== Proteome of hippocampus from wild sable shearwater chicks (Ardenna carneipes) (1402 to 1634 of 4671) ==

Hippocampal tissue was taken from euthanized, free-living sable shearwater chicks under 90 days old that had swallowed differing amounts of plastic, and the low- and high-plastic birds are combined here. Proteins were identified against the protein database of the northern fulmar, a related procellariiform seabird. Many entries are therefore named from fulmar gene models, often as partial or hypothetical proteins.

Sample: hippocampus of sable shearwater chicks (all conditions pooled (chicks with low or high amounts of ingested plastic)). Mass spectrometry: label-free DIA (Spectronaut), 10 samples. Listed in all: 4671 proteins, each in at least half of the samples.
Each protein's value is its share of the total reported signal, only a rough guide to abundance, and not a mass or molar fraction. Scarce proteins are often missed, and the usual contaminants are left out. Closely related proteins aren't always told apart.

KFW00436.1 (La-related protein 4B, partial): 93 ppm; KFV94142.1 (Eukaryotic initiation factor 4A-III, partial): 93 ppm; XP_009580739.1 (14-3-3 protein theta, partial): 93 ppm; KFV93173.1 (Glutamate receptor 3, partial): 93 ppm; XP_009577397.1 (leucine-rich repeat-containing protein 16A-like, partial): 93 ppm; XP_009583769.1 (epidermal differentiation-specific protein-like): 93 ppm; XP_009580050.1 (DNA damage-binding protein 1, partial): 93 ppm; XP_009574878.1 (syntaxin-binding protein 5-like, partial): 93 ppm; KFV90885.1 (Lamin-B2, partial): 93 ppm; KFV98411.1 (Eukaryotic translation initiation factor 4 gamma 2, partial): 93 ppm; XP_009575919.1 (ELAV-like protein 1): 93 ppm; XP_009584682.1 (sodium-driven chloride bicarbonate exchanger, partial): 93 ppm; KFW09703.1 (Protein phosphatase 1 regulatory subunit 29): 93 ppm; KFV96073.1 (Dynamin-3, partial): 93 ppm; KFW07174.1 (Importin subunit beta-1, partial): 93 ppm; XP_009583635.1 (coatomer subunit delta, partial): 92 ppm; XP_009571004.1 (tectonin beta-propeller repeat-containing protein 1): 92 ppm; XP_009570338.1 (signal-induced proliferation-associated 1-like protein 1, partial): 92 ppm; KFW09333.1 (3-ketoacyl-CoA thiolase A, peroxisomal, partial): 92 ppm; XP_009578965.1 (dual specificity mitogen-activated protein kinase kinase 6): 92 ppm; KFW08371.1 (Guanine deaminase, partial): 92 ppm; KFV97103.1 (Protein phosphatase 1H, partial): 92 ppm; KFW12206.1 (Fibronectin, partial): 92 ppm.
KFV97603.1 (Choline/ethanolaminephosphotransferase 1): 92 ppm; KFV89447.1 (Cullin-3, partial): 92 ppm; XP_009585493.1 (solute carrier family 12 member 2): 91 ppm; KFV95652.1 (Acetyl-CoA acetyltransferase, cytosolic, partial): 91 ppm; XP_009585104.1 (cullin-3-like, partial): 91 ppm; XP_009576168.1 (LOW QUALITY PROTEIN: LIM domain only protein 7): 91 ppm; KFV93704.1 (Vesicular inhibitory amino acid transporter, partial): 91 ppm; XP_009574844.1 (liprin-alpha-2-like, partial): 91 ppm; KFV91896.1 (DnaJ subfamily B member 4, partial): 91 ppm; XP_009582010.1 (electron transfer flavoprotein-ubiquinone oxidoreductase, mitochondrial-like, partial): 91 ppm; KFV94529.1 (Spermidine synthase, partial): 91 ppm; KFW04522.1 (Uncharacterized protein C6orf203, partial): 91 ppm; KFV91210.1 (Ras-related protein Rab-23): 91 ppm; XP_009579884.1 (E3 ubiquitin-protein ligase UBR4, partial): 91 ppm; XP_009581235.1 (LOW QUALITY PROTEIN: TRAF2 and NCK-interacting protein kinase-like, partial): 91 ppm; KFW02108.1 (Transmembrane protein 126A): 91 ppm; XP_009570928.1 (oxidation resistance protein 1-like, partial): 91 ppm; XP_009572585.1 (LOW QUALITY PROTEIN: rho GTPase-activating protein 32, partial): 91 ppm; KFV96712.1 (hypothetical protein N327_08011, partial): 91 ppm; XP_009585164.1 (glycerophosphodiester phosphodiesterase domain-containing protein 5, partial): 90 ppm; KFW03527.1 (Raftlin): 90 ppm; XP_009586230.1 (succinate dehydrogenase cytochrome b560 subunit, mitochondrial, partial): 90 ppm; KFW07336.1 (Fibroblast growth factor 12, partial): 90 ppm.
XP_009582907.1 (LOW QUALITY PROTEIN: type I inositol 3,4-bisphosphate 4-phosphatase-like, partial): 90 ppm; KFW00785.1 (Transcriptional repressor NF-X1, partial): 90 ppm; KFV97893.1 (TBC1 domain family member 24, partial): 90 ppm; XP_009573832.1 (phospholipase D1-like, partial): 90 ppm; KFW03608.1 (Echinoderm microtubule-associated protein-like 4, partial): 89 ppm; KFW00306.1 (Calcium/calmodulin-dependent 3',5'-cyclic nucleotide phosphodiesterase 1A, partial): 89 ppm; KFW01293.1 (C-terminal-binding protein 1, partial): 89 ppm; KFW08796.1 (Cytosolic 5'-nucleotidase 1A, partial): 89 ppm; KFW10473.1 (Cadherin-2, partial): 89 ppm; KFV93132.1 (Thymocyte nuclear protein 1): 89 ppm; KFV89012.1 (Alpha-2-macroglobulin receptor-associated protein, partial): 89 ppm; KFV90687.1 (Kinesin-like KIF3A, partial): 89 ppm; KFV90292.1 (Catalase, partial): 88 ppm; XP_009581523.1 (poly): 88 ppm; XP_009580561.1 (presequence protease, mitochondrial, partial): 88 ppm; XP_009583847.1 (LOW QUALITY PROTEIN: NADPH:adrenodoxin oxidoreductase, mitochondrial, partial): 88 ppm; XP_009576705.1 (26S proteasome non-ATPase regulatory subunit 1-like): 88 ppm; XP_009575395.1 (voltage-dependent R-type calcium channel subunit alpha-1E, partial): 88 ppm; KFW02710.1 (Delta(24)-sterol reductase, partial): 88 ppm; XP_009583606.1 (LOW QUALITY PROTEIN: phosphatidylinositide phosphatase SAC1, partial): 88 ppm; KFV95237.1 (DnaJ subfamily C member 11, partial): 88 ppm; XP_009576120.1 (serine/threonine-protein phosphatase 2B catalytic subunit alpha isoform, partial): 88 ppm; KFW02640.1 (Neural Wiskott-Aldrich syndrome protein, partial): 87 ppm.
KFV94330.1 (Eukaryotic translation initiation factor 3 subunit L, partial): 87 ppm; XP_009580666.1 (early endosome antigen 1-like, partial): 87 ppm; XP_009585772.1 (DENN domain-containing protein 1A, partial): 87 ppm; KFW00078.1 (Protein lunapark, partial): 87 ppm; KFW05024.1 (Aldo-keto reductase family 1 member B10, partial): 87 ppm; KFV94543.1 (Protein RER1): 87 ppm; XP_009574786.1 (MAP/microtubule affinity-regulating kinase 3-like, partial): 87 ppm; KFW07051.1 (Mitochondrial carnitine/acylcarnitine carrier protein, partial): 87 ppm; KFV93123.1 (Striatin, partial): 87 ppm; KFV91714.1 (hypothetical protein N327_02050, partial): 87 ppm; XP_009583987.1 (cullin-associated NEDD8-dissociated protein 1-like, partial): 87 ppm; KFV97919.1 (Regulator of nonsense transcripts 1, partial): 87 ppm; KFW02746.1 (Ubiquitin carboxyl-terminal hydrolase 10, partial): 87 ppm; KFV90328.1 (hypothetical protein N327_01310, partial): 86 ppm; XP_009574499.1 (MICOS complex subunit MIC19-like, partial): 86 ppm; XP_009573508.1 (cytochrome P450 4B1-like, partial): 86 ppm; XP_009579272.1 (parvalbumin alpha): 86 ppm; KFV92865.1 (Inactive phospholipase C-like 2, partial): 86 ppm; XP_009574679.1 (ryanodine receptor 2, partial): 86 ppm; XP_009586545.1 (cytoplasmic dynein 1 intermediate chain 1, partial): 86 ppm; KFV96008.1 (Programmed cell death protein 10): 86 ppm; XP_009578856.1 (arf-GAP with GTPase, ANK repeat and PH domain-containing protein 1-like, partial): 86 ppm; KFV93281.1 (Coatomer subunit gamma-2, partial): 85 ppm.
KFV92185.1 (C2 domain-containing protein 2-like, partial): 85 ppm; XP_009572699.1 (alpha-2-macroglobulin-like, partial): 85 ppm; XP_009572396.1 (fatty acid amide hydrolase-like, partial): 85 ppm; KFV94427.1 (N-alpha-acetyltransferase 15, NatA auxiliary subunit, partial): 85 ppm; XP_009579615.1 (LOW QUALITY PROTEIN: putative ATP-dependent RNA helicase DHX30): 85 ppm; XP_009573036.1 (extended synaptotagmin-2, partial): 85 ppm; KFW11995.1 (hypothetical protein N327_06825, partial): 85 ppm; KFV93928.1 (Ras-related protein Rab-35, partial): 85 ppm; KFV89574.1 (Small glutamine-rich tetratricopeptide repeat-containing protein alpha, partial): 85 ppm; KFW01730.1 (WD repeat-containing protein 41, partial): 85 ppm; XP_009572732.1 (protein transport protein Sec61 subunit gamma): 85 ppm; KFW05764.1 (Exocyst complex component 2): 85 ppm; KFW01051.1 (Flotillin-2, partial): 85 ppm; XP_009581843.1 (LOW QUALITY PROTEIN: receptor-type tyrosine-protein phosphatase delta-like, partial): 85 ppm; KFW09292.1 (Dynein light chain roadblock-type 1, partial): 85 ppm; KFV92918.1 (Platelet-activating factor acetylhydrolase IB subunit beta): 84 ppm; KFV92387.1 (Vacuolar protein sorting-associated protein 29, partial): 84 ppm; KFV90023.1 (Myelin expression factor 2, partial): 84 ppm; XP_009575317.1 (disco-interacting protein 2 homolog C): 84 ppm; KFV97130.1 (26S proteasome non-ATPase regulatory subunit 14): 84 ppm; KFW09664.1 (Echinoderm microtubule-associated protein-like 6): 84 ppm; KFW08787.1 (Sodium-dependent neutral amino acid transporter SLC6A17, partial): 84 ppm; KFW03928.1 (CD9 antigen, partial): 84 ppm.
XP_009575811.1 (LOW QUALITY PROTEIN: deubiquitinating protein VCIP135, partial): 84 ppm; KFV96654.1 (Eukaryotic peptide chain release factor GTP-binding subunit ERF3A, partial): 84 ppm; KFW06473.1 (Casein kinase I isoform gamma-2, partial): 84 ppm; XP_009581247.1 (lethal(2) giant larvae protein homolog 1): 84 ppm; XP_009580307.1 (phosphatidylinositol 4-kinase alpha): 84 ppm; KFV98058.1 (Farnesyl pyrophosphate synthase, partial): 84 ppm; KFW09633.1 (UDP-glucose:glycoprotein glucosyltransferase 1, partial): 84 ppm; KFW07482.1 (hypothetical protein N327_03110, partial): 83 ppm; KFV95734.1 (Translin, partial): 83 ppm; KFV90226.1 (hypothetical protein N327_10279, partial): 83 ppm; KFV97851.1 (hypothetical protein N327_02946, partial): 83 ppm; KFV97064.1 (Ubiquitin carboxyl-terminal hydrolase 46, partial): 83 ppm; XP_009576957.1 (lanosterol synthase, partial): 83 ppm; KFV95361.1 (Septin-8, partial): 83 ppm; KFW00342.1 (hypothetical protein N327_04704, partial): 83 ppm; XP_009580271.1 (protein unc-13 homolog B-like, partial): 83 ppm; KFV91518.1 (hypothetical protein N327_11804, partial): 82 ppm; XP_009582619.1 (MICAL-like protein 2, partial): 82 ppm; KFW12014.1 (Phosphatase and actin regulator 2, partial): 82 ppm; XP_009578635.1 (R3H and coiled-coil domain-containing protein 1-like, partial): 82 ppm; KFW10407.1 (hypothetical protein N327_08945, partial): 82 ppm; KFV94313.1 (Serine/threonine-protein phosphatase PP1-gamma catalytic subunit, partial): 82 ppm; XP_009578427.1 (thioredoxin reductase 2, mitochondrial, partial): 82 ppm.
KFW01633.1 (Kinesin-like KIF1B): 82 ppm; KFW06425.1 (Nucleosome assembly protein 1-like 1, partial): 82 ppm; KFV89223.1 (Pre-mRNA-processing-splicing factor 8, partial): 82 ppm; XP_009576559.1 (sorting nexin-1, partial): 82 ppm; KFV92314.1 (putative threonine--tRNA ligase 2, cytoplasmic, partial): 81 ppm; KFW12242.1 (DNA topoisomerase 2-beta, partial): 81 ppm; KFV92373.1 (40S ribosomal protein S15, partial): 81 ppm; KFW00255.1 (Isoleucine--tRNA ligase, cytoplasmic, partial): 81 ppm; XP_009579724.1 (brefeldin A-inhibited guanine nucleotide-exchange protein 3, partial): 81 ppm; XP_009577817.1 (SLIT-ROBO Rho GTPase-activating protein 3-like, partial): 81 ppm; XP_009570486.1 (6-phosphofructo-2-kinase/fructose-2,6-bisphosphatase 2, partial): 81 ppm; KFW05799.1 (VIP36-like, partial): 81 ppm; KFV98154.1 (Casein kinase II subunit alpha', partial): 81 ppm; KFV95190.1 (RNA-binding protein Nova-1, partial): 81 ppm; XP_009573414.1 (vinculin, partial): 81 ppm; KFW11136.1 (Acidic leucine-rich nuclear phosphoprotein 32 family member A, partial): 81 ppm; KFV95221.1 (Mitochondrial pyruvate carrier 1, partial): 81 ppm; XP_009580158.1 (membrane-associated phosphatidylinositol transfer protein 2): 81 ppm; KFV99800.1 (EH domain-binding protein 1, partial): 81 ppm; KFV93190.1 (Proteasome assembly chaperone 2, partial): 81 ppm; XP_009578044.1 (neuroblast differentiation-associated protein AHNAK-like): 80 ppm; KFW12530.1 (Mitochondrial dicarboxylate carrier, partial): 80 ppm; KFV94180.1 (hypothetical protein N327_01685, partial): 80 ppm.
XP_009581907.1 (dnaJ homolog subfamily C member 11-like, partial): 80 ppm; KFV96445.1 (Netrin receptor DCC, partial): 80 ppm; KFV89645.1 (FSD1-like, partial): 80 ppm; XP_009581462.1 (sorbin and SH3 domain-containing protein 1-like, partial): 80 ppm; KFV91549.1 (Guanylate cyclase soluble subunit beta-1, partial): 80 ppm; KFV96006.1 (Ubiquinone biosynthesis protein COQ7, partial): 80 ppm; KFV94620.1 (Guanine nucleotide-binding protein subunit alpha-12, partial): 80 ppm; KFV96638.1 (Acid sphingomyelinase-like phosphodiesterase 3b, partial): 80 ppm; XP_009578655.1 (LOW QUALITY PROTEIN: RNA-binding protein 12): 80 ppm; XP_009584231.1 (LOW QUALITY PROTEIN: C-Jun-amino-terminal kinase-interacting protein 3): 80 ppm; XP_009571542.1 (breakpoint cluster region protein-like, partial): 80 ppm; XP_009574306.1 (neurabin-1, partial): 80 ppm; XP_009574458.1 (calcium-activated potassium channel subunit alpha-1-like, partial): 80 ppm; XP_009572770.1 (band 4.1-like protein 2, partial): 79 ppm; XP_009573093.1 (LOW QUALITY PROTEIN: D-2-hydroxyglutarate dehydrogenase, mitochondrial-like, partial): 79 ppm; XP_009579521.1 (LOW QUALITY PROTEIN: nectin-1-like, partial): 79 ppm; KFV96816.1 (Lamina-associated polypeptide 2, isoforms beta/delta/epsilon/gamma, partial): 79 ppm; KFV96860.1 (C2 domain-containing protein 2, partial): 79 ppm; XP_009576071.1 (casein kinase I isoform gamma-2 isoform X1): 79 ppm; KFW00943.1 (Cell adhesion molecule 2, partial): 79 ppm; KFW12262.1 (hypothetical protein N327_00728, partial): 79 ppm; XP_009578732.1 (serine/threonine-protein kinase MRCK beta-like): 79 ppm; XP_009580254.1 (T-lymphoma invasion and metastasis-inducing protein 1-like, partial): 79 ppm.
KFW12364.1 (Charged multivesicular body protein 5, partial): 79 ppm; KFW07772.1 (26S proteasome non-ATPase regulatory subunit 6, partial): 78 ppm; KFW09484.1 (Serine/threonine-protein kinase VRK1, partial): 78 ppm; XP_009576955.1 (potassium voltage-gated channel subfamily KQT member 2-like, partial): 78 ppm; XP_009585700.1 (voltage-dependent L-type calcium channel subunit beta-4-like, partial): 78 ppm; KFW12140.1 (SH3 domain-binding glutamic acid-rich-like, partial): 78 ppm; KFW08436.1 (Vesicle-associated membrane protein-associated protein B, partial): 78 ppm; XP_009575908.1 (striatin-3): 78 ppm; XP_009582235.1 (dolichyl-diphosphooligosaccharide--protein glycosyltransferase subunit 2, partial): 78 ppm; KFV99292.1 (hypothetical protein N327_03351): 78 ppm; XP_009571732.1 (LOW QUALITY PROTEIN: NAD(P)H-hydrate epimerase, partial): 78 ppm; KFW08487.1 (Far upstream element-binding protein 1, partial): 78 ppm; KFV99717.1 (SAP domain-containing ribonucleoprotein, partial): 78 ppm; KFV99212.1 (Transmembrane protein 65, partial): 78 ppm; XP_009572864.1 (vacuolar protein sorting-associated protein 26A): 78 ppm; KFW05686.1 (Protein arginine N-methyltransferase 8, partial): 78 ppm; KFV95008.1 (Haloacid dehalogenase-like hydrolase domain-containing protein 2): 78 ppm; XP_009583772.1 (probable E3 ubiquitin-protein ligase HERC4): 77 ppm; KFV91030.1 (hypothetical protein N327_10581, partial): 77 ppm; XP_009579424.1 (alpha-actinin-4-like, partial): 77 ppm; XP_009580106.1 (probable ATP-dependent RNA helicase DDX46, partial): 77 ppm; XP_009585486.1 (peptidyl-prolyl cis-trans isomerase D): 77 ppm; KFV99182.1 (Serine/threonine-protein phosphatase 2A 55 kDa regulatory subunit B delta isoform, partial): 77 ppm.
KFW06891.1 (Developmentally-regulated GTP-binding protein 2, partial): 77 ppm; KFW09773.1 (U6 snRNA-associated Sm-like LSm4, partial): 77 ppm; KFV93014.1 (SH3 and multiple ankyrin repeat domains protein 3, partial): 77 ppm; XP_009572157.1 (UBX domain-containing protein 6, partial): 77 ppm; KFV89969.1 (OCIA domain-containing protein 1, partial): 77 ppm; KFW03155.1 (hypothetical protein N327_05757, partial): 77 ppm; KFW05700.1 (Gamma-synuclein, partial): 76 ppm; KFW01041.1 (Tubulin-specific chaperone E, partial): 76 ppm; KFV97402.1 (Connective tissue growth factor, partial): 76 ppm; KFW10600.1 (Non-syndromic hearing impairment protein 5, partial): 76 ppm; KFW02699.1 (hypothetical protein N327_04174, partial): 76 ppm; KFW09051.1 (Serine/threonine-protein kinase MARK1, partial): 76 ppm; KFW07871.1 (Regulating synaptic membrane exocytosis protein 2, partial): 76 ppm; KFV97349.1 (Interleukin enhancer-binding factor 2, partial): 76 ppm; KFW02828.1 (ER membrane protein complex subunit 1, partial): 76 ppm; XP_009576683.1 (serine hydroxymethyltransferase, mitochondrial-like, partial): 76 ppm; KFW10922.1 (Laminin subunit alpha-4, partial): 76 ppm; XP_009576236.1 (metallo-beta-lactamase domain-containing protein 2, partial): 76 ppm; XP_009585314.1 (TBC1 domain family member 9B, partial): 76 ppm; XP_009583696.1 (constitutive coactivator of PPAR-gamma-like protein 1): 76 ppm; KFV97589.1 (Potassium voltage-gated channel subfamily A member 2): 76 ppm; XP_009579710.1 (LOW QUALITY PROTEIN: brain acid soluble protein 1 homolog): 76 ppm; KFW06139.1 (Mitofusin-2): 76 ppm.
XP_009570570.1 (sodium-dependent serotonin transporter): 76 ppm; XP_009582943.1 (nicotinate phosphoribosyltransferase, partial): 75 ppm; KFV94405.1 (Calcium-independent phospholipase A2-gamma, partial): 75 ppm.